FERM domain-containing protein (tln-1) in Caenorhabditis elegans

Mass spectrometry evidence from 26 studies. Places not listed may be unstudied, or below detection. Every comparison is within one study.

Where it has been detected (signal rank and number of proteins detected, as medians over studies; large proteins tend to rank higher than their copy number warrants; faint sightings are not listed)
- whole animal [no. 350 of 4700 (4 studies, 320 to 880)]
- young adult [no. 470 of 3000 (4 studies, 44 to 620)]
- L4 larva [no. 500 of 1700 (1 study)]
- dauer larva [no. 900 of 3100 (1 study)]
- whole organism [no. 1000 of 3800 (7 studies, 260 to 1200)]
- larva [no. 960 of 3300 (1 study)]
- whole body [no. 1300 of 5100 (4 studies, 370 to 1600)]
- whole worm [no. 760 of 1400 (1 study)]
- adult worm [no. 990 of 2100 (1 study)]
- embryo [no. 980 of 1900 (1 study)]

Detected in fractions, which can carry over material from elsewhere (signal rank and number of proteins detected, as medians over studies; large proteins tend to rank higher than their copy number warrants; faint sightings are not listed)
- whole animal, insoluble fraction [no. 310 of 3900 (1 study)]
- whole-animal lysate, insoluble fraction [no. 440 of 2700 (1 study)]
- whole-animal lysate, soluble fraction [no. 700 of 4000 (1 study)]

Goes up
- metformin (100 mM) vs untreated, in wild-type worms [whole wild-type Caenorhabditis elegans worms grown on E. coli]: 1.6x (n=3)

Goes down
- added Hsp16.2 vs no added chaperone [insoluble fraction of lysate from non-synchronized hsp-17 deletion Caenorhabditis elegans heated at 37 °C]: 2.1x (n=4)

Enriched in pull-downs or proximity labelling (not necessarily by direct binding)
- anti-Lys48-linked polyubiquitin IP vs anti-FLAG control IP [immunoprecipitates from wild-type Caenorhabditis elegans at day 5 of adulthood]: 11x (n=3)
- GS::RPM-1 (wild-type or ligase-dead) pull-down vs GS::GFP pull-down [mixed-stage Caenorhabditis elegans whole-animal lysates, GS-tag affinity purifications]: 2.9x (n=6)